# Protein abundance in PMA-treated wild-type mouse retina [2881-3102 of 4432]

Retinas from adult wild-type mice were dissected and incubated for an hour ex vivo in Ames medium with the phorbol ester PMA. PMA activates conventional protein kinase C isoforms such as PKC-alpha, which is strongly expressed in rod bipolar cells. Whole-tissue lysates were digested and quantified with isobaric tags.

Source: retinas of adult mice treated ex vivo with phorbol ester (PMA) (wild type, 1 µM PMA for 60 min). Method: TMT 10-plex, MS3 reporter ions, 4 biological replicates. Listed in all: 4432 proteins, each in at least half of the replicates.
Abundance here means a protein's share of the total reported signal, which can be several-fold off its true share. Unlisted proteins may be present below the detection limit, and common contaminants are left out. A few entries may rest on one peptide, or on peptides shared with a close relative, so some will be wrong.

Abcf3 (ATP-binding cassette sub-family F member 3): 11 ppm; Mrps11 (Small ribosomal subunit protein uS11m): 11 ppm; Rbp1 (Retinol-binding protein 1): 11 ppm; Ube2o ((E3-independent) E2 ubiquitin-conjugating enzyme UBE2O): 11 ppm; Ppp2r5c (Serine/threonine-protein phosphatase 2A 56 kDa regulatory subunit gamma isoform): 11 ppm; Pmm2 (Phosphomannomutase 2): 11 ppm; Nelfcd (Negative elongation factor D): 11 ppm; Snx5 (Sorting nexin-5): 11 ppm; Pianp (PILR alpha-associated neural protein): 11 ppm; Skt (Sickle tail protein): 11 ppm; Uprt (Uracil phosphoribosyltransferase homolog): 11 ppm; Prorp (Mitochondrial ribonuclease P catalytic subunit): 11 ppm; Ly6c1 (Lymphocyte antigen 6C1): 11 ppm; Myo1c (Unconventional myosin-Ic): 11 ppm; Zfand3 (AN1-type zinc finger protein 3): 11 ppm; Hectd1 (E3 ubiquitin-protein ligase HECTD1): 11 ppm; Stx8 (Syntaxin-8): 11 ppm; Mrpl35 (Large ribosomal subunit protein bL35m): 11 ppm; Rer1 (Protein RER1): 11 ppm; Exoc8 (Exocyst complex component 8): 11 ppm; Znf516 (Zinc finger protein 516): 11 ppm; Trim33 (E3 ubiquitin-protein ligase TRIM33): 11 ppm.
Synm (Synemin): 11 ppm; Tram1 (Translocating chain-associated membrane protein 1): 11 ppm; Hnrnph1 (Heterogeneous nuclear ribonucleoprotein H): 11 ppm; Vrk3 (Serine/threonine-protein kinase VRK3): 11 ppm; Rhoc (Rho-related GTP-binding protein RhoC): 11 ppm; Ctbp2 (C-terminal-binding protein 2): 11 ppm; Slc6a9 (Sodium- and chloride-dependent glycine transporter 1): 11 ppm; Trpc3 (Short transient receptor potential channel 3): 11 ppm; Znf354c (Zinc finger protein 354C): 11 ppm; Etfdh (Electron transfer flavoprotein-ubiquinone oxidoreductase, mitochondrial): 11 ppm; Akap9 (A-kinase anchor protein 9): 11 ppm; Sbf1 (Myotubularin-related protein 5): 11 ppm; Alpl (Alkaline phosphatase, tissue-nonspecific isozyme): 11 ppm; Stam2 (Signal transducing adapter molecule 2): 11 ppm; Csrp3 (Cysteine and glycine-rich protein 3): 11 ppm; Rrp36 (Ribosomal RNA processing protein 36 homolog): 11 ppm; Tmed4 (Transmembrane emp24 domain-containing protein 4): 11 ppm; Kmt2b (Histone-lysine N-methyltransferase 2B): 10 ppm; Tdrd3 (Tudor domain-containing protein 3): 10 ppm; Snf8 (Vacuolar-sorting protein SNF8): 10 ppm; Jmjd1c (Probable JmjC domain-containing histone demethylation protein 2C): 10 ppm; Rnf220 (E3 ubiquitin-protein ligase Rnf220): 10 ppm.
Sfr1 (Swi5-dependent recombination DNA repair protein 1 homolog): 10 ppm; Ccdc22 (Coiled-coil domain-containing protein 22): 10 ppm; Ephx2 (Bifunctional epoxide hydrolase 2): 10 ppm; Gmeb2 (Glucocorticoid modulatory element-binding protein 2): 10 ppm; Rab3c (Ras-related protein Rab-3C): 10 ppm; Gabarapl2 (Gamma-aminobutyric acid receptor-associated protein-like 2): 10 ppm; Nrl (Neural retina-specific leucine zipper protein): 10 ppm; Rbl2 (Retinoblastoma-like protein 2): 10 ppm; Cutc (Copper homeostasis protein cutC homolog): 10 ppm; Uhrf2 (E3 ubiquitin-protein ligase UHRF2): 10 ppm; Ngly1 (Peptide-N(4)-(N-acetyl-beta-glucosaminyl)asparagine amidase): 10 ppm; Arhgef12 (Rho guanine nucleotide exchange factor 12): 10 ppm; Acot13 (Acyl-coenzyme A thioesterase 13): 10 ppm; Rabl6 (Rab-like protein 6): 10 ppm; Surf2 (Surfeit locus protein 2): 10 ppm; Col4a1 (Collagen alpha-1(IV) chain): 10 ppm; Fto (Alpha-ketoglutarate-dependent dioxygenase FTO): 10 ppm; Ubac2 (Ubiquitin-associated domain-containing protein 2): 10 ppm; Cep250 (Centrosome-associated protein CEP250): 10 ppm; Cbr4 (3-oxoacyl-[acyl-carrier-protein] reductase): 10 ppm; Nhlrc2 (NHL repeat-containing protein 2): 10 ppm; Znf593 (Zinc finger protein 593): 10 ppm.
Tent4b (Terminal nucleotidyltransferase 4B): 10 ppm; Exosc8 (Exosome complex component RRP43): 10 ppm; Psme3 (Proteasome activator complex subunit 3): 10 ppm; Ahi1 (Jouberin): 10 ppm; Plxnb2 (Plexin-B2): 10 ppm; Pip4p1 (Type 1 phosphatidylinositol 4,5-bisphosphate 4-phosphatase): 10 ppm; Rgs8 (Regulator of G-protein signaling 8): 10 ppm; Pet117 (Protein PET117 homolog, mitochondrial): 10 ppm; Mrrf (Ribosome-recycling factor, mitochondrial): 10 ppm; Elmod2 (ELMO domain-containing protein 2): 10 ppm; Ttll12 (Tubulin--tyrosine ligase-like protein 12): 10 ppm; Rprd2 (Regulation of nuclear pre-mRNA domain-containing protein 2): 10 ppm; Rbm34 (RNA-binding protein 34): 10 ppm; Txnrd2 (Thioredoxin reductase 2, mitochondrial): 9.9 ppm; Itgav (Integrin alpha-V): 9.9 ppm; Supt7l (STAGA complex 65 subunit gamma): 9.9 ppm; Homer1 (Homer protein homolog 1): 9.9 ppm; Aurkaip1 (Small ribosomal subunit protein mS38): 9.9 ppm; Slc9a7 (Sodium/hydrogen exchanger 7): 9.9 ppm; Pccb (Propionyl-CoA carboxylase beta chain, mitochondrial): 9.9 ppm; Clpx (ATP-dependent clpX-like chaperone, mitochondrial): 9.9 ppm; Hspb1 (Heat shock protein beta-1): 9.9 ppm.
C4b (Complement C4-B): 9.9 ppm; Pi4ka (Phosphatidylinositol 4-kinase alpha): 9.8 ppm; Opn1sw (Short-wave-sensitive opsin 1): 9.8 ppm; Gsk3a (Glycogen synthase kinase-3 alpha): 9.8 ppm; Snx25 (Sorting nexin-25): 9.8 ppm; Pon2 (Serum paraoxonase/arylesterase 2): 9.8 ppm; Nectin2 (Nectin-2): 9.8 ppm; Mad1l1 (Mitotic spindle assembly checkpoint protein MAD1): 9.8 ppm; Ddrgk1 (DDRGK domain-containing protein 1): 9.7 ppm; C1qbp (Complement component 1 Q subcomponent-binding protein, mitochondrial): 9.7 ppm; Cd2ap (CD2-associated protein): 9.7 ppm; Emd (Emerin): 9.7 ppm; Tbx2 (T-box transcription factor TBX2): 9.7 ppm; Tprkb (EKC/KEOPS complex subunit Tprkb): 9.7 ppm; Zkscan3 (Zinc finger protein with KRAB and SCAN domains 3): 9.6 ppm; Ephx1 (Epoxide hydrolase 1): 9.6 ppm; Egln1 (Egl nine homolog 1): 9.6 ppm; Arpc5 (Actin-related protein 2/3 complex subunit 5): 9.6 ppm; Gnl3l (Guanine nucleotide-binding protein-like 3-like protein): 9.6 ppm; Ap3s1 (AP-3 complex subunit sigma-1): 9.6 ppm; Setd3 (Actin-histidine N-methyltransferase): 9.6 ppm; Q8VCE4 (Uncharacterized protein C9orf40 homolog): 9.6 ppm.
Taok2 (Serine/threonine-protein kinase TAO2): 9.6 ppm; Robo3 (Roundabout homolog 3): 9.5 ppm; Ccdc85b (Coiled-coil domain-containing protein 85B): 9.5 ppm; Nup214 (Nuclear pore complex protein Nup214): 9.5 ppm; Chd6 (Chromodomain-helicase-DNA-binding protein 6): 9.5 ppm; Nphp4 (Nephrocystin-4): 9.5 ppm; Insrr (Insulin receptor-related protein): 9.5 ppm; Chtf18 (Chromosome transmission fidelity protein 18 homolog): 9.5 ppm; Rsrp1 (Arginine/serine-rich protein 1): 9.4 ppm; Med25 (Mediator of RNA polymerase II transcription subunit 25): 9.4 ppm; Tasor (Protein TASOR): 9.4 ppm; Cnot3 (CCR4-NOT transcription complex subunit 3): 9.4 ppm; Necab2 (N-terminal EF-hand calcium-binding protein 2): 9.4 ppm; Fam171b (Protein FAM171B): 9.4 ppm; Mogs (Mannosyl-oligosaccharide glucosidase): 9.4 ppm; Acaca (Acetyl-CoA carboxylase 1): 9.4 ppm; Dap3 (Small ribosomal subunit protein mS29): 9.3 ppm; Phgdh (D-3-phosphoglycerate dehydrogenase): 9.3 ppm; Znf318 (Zinc finger protein 318): 9.3 ppm; Actn1 (Alpha-actinin-1): 9.3 ppm; Nkiras2 (NF-kappa-B inhibitor-interacting Ras-like protein 2): 9.3 ppm; Ddi2 (Protein DDI1 homolog 2): 9.3 ppm.
Rrp1 (Ribosomal RNA processing protein 1 homolog A): 9.3 ppm; Snip1 (Smad nuclear-interacting protein 1): 9.3 ppm; Selenoo (Protein adenylyltransferase SelO, mitochondrial): 9.3 ppm; Nacad (NAC-alpha domain-containing protein 1): 9.3 ppm; Slc9a1 (Sodium/hydrogen exchanger 1): 9.2 ppm; Clec16a (Protein CLEC16A): 9.2 ppm; Uck1 (Uridine-cytidine kinase 1): 9.2 ppm; Arl8b (ADP-ribosylation factor-like protein 8B): 9.2 ppm; Ogt (UDP-N-acetylglucosamine--peptide N-acetylglucosaminyltransferase 110 kDa subunit): 9.2 ppm; Tubb3 (Tubulin beta-3 chain): 9.2 ppm; Smyd3 (Histone-lysine N-methyltransferase SMYD3): 9.2 ppm; Slc2a13 (Proton myo-inositol cotransporter): 9.2 ppm; Ppp2r2a (Serine/threonine-protein phosphatase 2A 55 kDa regulatory subunit B alpha isoform): 9.2 ppm; Fam204a (Protein FAM204A): 9.2 ppm; Nemf (Ribosome quality control complex subunit NEMF): 9.2 ppm; Prkaa2 (5'-AMP-activated protein kinase catalytic subunit alpha-2): 9.2 ppm; Nr3c1 (Glucocorticoid receptor): 9.1 ppm; Pcdhga4 (Protocadherin gamma-A4): 9.1 ppm; Folr1 (Folate receptor alpha): 9.1 ppm; Cpt1a (Carnitine O-palmitoyltransferase 1, liver isoform): 9.1 ppm; Taf6 (Transcription initiation factor TFIID subunit 6): 9.1 ppm; Rs1 (Retinoschisin): 9.1 ppm.
Map9 (Microtubule-associated protein 9): 9.1 ppm; Hap1 (Huntingtin-associated protein 1): 9.1 ppm; Specc1 (Cytospin-B): 9.1 ppm; Clic1 (Chloride intracellular channel protein 1): 9 ppm; Clic6 (Chloride intracellular channel protein 6): 9 ppm; Vamp5 (Vesicle-associated membrane protein 5): 9 ppm; Tsnax (Translin-associated protein X): 9 ppm; Tsc2 (Tuberin): 9 ppm; Impg2 (Interphotoreceptor matrix proteoglycan 2): 9 ppm; Rfc2 (Replication factor C subunit 2): 9 ppm; Ubr5 (E3 ubiquitin-protein ligase UBR5): 9 ppm; Cntln (Centlein): 9 ppm; Col18a1 (Collagen alpha-1(XVIII) chain): 9 ppm; Tenm4 (Teneurin-4): 9 ppm; Shank1 (SH3 and multiple ankyrin repeat domains protein 1): 9 ppm; Gnl3 (Guanine nucleotide-binding protein-like 3): 9 ppm; Swi5 (DNA repair protein SWI5 homolog): 9 ppm; Usp7 (Ubiquitin carboxyl-terminal hydrolase 7): 9 ppm; Prkci (Protein kinase C iota type): 9 ppm; Praf2 (PRA1 family protein 2): 8.9 ppm; Sephs1 (Selenide, water dikinase 1): 8.9 ppm; Ptprn2 (Receptor-type tyrosine-protein phosphatase N2): 8.9 ppm.
Arl8a (ADP-ribosylation factor-like protein 8A): 8.9 ppm; Vipr2 (Vasoactive intestinal polypeptide receptor 2): 8.9 ppm; Adss2 (Adenylosuccinate synthetase isozyme 2): 8.9 ppm; Arpc3 (Actin-related protein 2/3 complex subunit 3): 8.9 ppm; Rpl37 (Large ribosomal subunit protein eL37): 8.9 ppm; Bcar1 (Breast cancer anti-estrogen resistance protein 1): 8.9 ppm; Tle5 (TLE family member 5): 8.9 ppm; Usp6nl (USP6 N-terminal-like protein): 8.9 ppm; Blvrb (Flavin reductase (NADPH)): 8.8 ppm; Borcs6 (BLOC-1-related complex subunit 6): 8.8 ppm; Coq6 (Ubiquinone biosynthesis monooxygenase COQ6, mitochondrial): 8.8 ppm; Ccdc89 (Coiled-coil domain-containing protein 89): 8.8 ppm; Ppie (Peptidyl-prolyl cis-trans isomerase E): 8.8 ppm; Prr12 (Proline-rich protein 12): 8.8 ppm; Tsc22d3 (TSC22 domain family protein 3): 8.8 ppm; Mvb12a (Multivesicular body subunit 12A): 8.8 ppm; Arhgef2 (Rho guanine nucleotide exchange factor 2): 8.8 ppm; Rif1 (Telomere-associated protein RIF1): 8.8 ppm; Fgb (Fibrinogen beta chain): 8.8 ppm; Rbm7 (RNA-binding protein 7): 8.8 ppm; Clns1a (Methylosome subunit pICln): 8.8 ppm; Maco1 (Macoilin): 8.8 ppm.
Ppp1cb (Serine/threonine-protein phosphatase PP1-beta catalytic subunit): 8.7 ppm; Ptk2b (Protein-tyrosine kinase 2-beta): 8.7 ppm; Wwc2 (Protein WWC2): 8.7 ppm; Nfs1 (Cysteine desulfurase): 8.7 ppm; Kcnd3 (A-type voltage-gated potassium channel KCND3): 8.7 ppm; Tapt1 (Transmembrane anterior posterior transformation protein 1): 8.7 ppm; Camk2a (Calcium/calmodulin-dependent protein kinase type II subunit alpha): 8.6 ppm; Kctd12 (BTB/POZ domain-containing protein KCTD12): 8.6 ppm; Mcm3ap (Germinal-center associated nuclear protein): 8.6 ppm; Nkrf (NF-kappa-B-repressing factor): 8.6 ppm; Agap1 (Arf-GAP with GTPase, ANK repeat and PH domain-containing protein 1): 8.6 ppm; Polr3d (DNA-directed RNA polymerase III subunit RPC4): 8.6 ppm; Prep (Prolyl endopeptidase): 8.5 ppm; Mpp3 (MAGUK p55 subfamily member 3): 8.5 ppm; Pnkp (Bifunctional polynucleotide phosphatase/kinase): 8.5 ppm; Tubb2b (Tubulin beta-2B chain): 8.5 ppm; Mrps18b (Small ribosomal subunit protein mS40): 8.5 ppm; Igfbp7 (Insulin-like growth factor-binding protein 7): 8.5 ppm; Q8BGK9 (Uncharacterized protein C3orf18 homolog): 8.5 ppm; Ing1 (Inhibitor of growth protein 1): 8.5 ppm; Mrps26 (Small ribosomal subunit protein mS26): 8.4 ppm; Irf2bp1 (Interferon regulatory factor 2-binding protein 1): 8.4 ppm.
Cbx7 (Chromobox protein homolog 7): 8.4 ppm; Uri1 (Unconventional prefoldin RPB5 interactor): 8.4 ppm.